## CG1885 CG1885, isoform A in Drosophila melanogaster

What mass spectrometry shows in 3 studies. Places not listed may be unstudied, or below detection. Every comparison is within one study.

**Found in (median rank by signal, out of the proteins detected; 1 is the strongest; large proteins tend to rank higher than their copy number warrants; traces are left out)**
whole body	#1100 of 3100 (1 study)
head	#2500 of 5300 (1 study)
S2R+ cells	#2600 of 4200 (1 study)